## NME7 – Nucleoside diphosphate kinase homolog 7 in Bos taurus

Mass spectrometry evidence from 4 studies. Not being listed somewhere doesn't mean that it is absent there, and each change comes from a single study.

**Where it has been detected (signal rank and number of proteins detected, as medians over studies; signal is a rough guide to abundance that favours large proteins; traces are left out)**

- sperm | #320 of 1700 (3 studies, 230 to 340)

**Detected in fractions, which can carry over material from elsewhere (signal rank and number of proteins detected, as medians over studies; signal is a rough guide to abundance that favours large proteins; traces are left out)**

- oviduct, decellularized extracellular matrix | #600 of 2500 (1 study)

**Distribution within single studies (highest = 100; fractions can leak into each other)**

- oviduct decellularized extracellular matrix 100, endometrium decellularized extracellular matrix 55, ovarian medulla decellularized extracellular matrix 40, ovarian cortex decellularized extracellular matrix 37

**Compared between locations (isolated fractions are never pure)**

- endometrium vs oviduct [Bos taurus decellularized extracellular matrix]: 1.8× lower (n=10)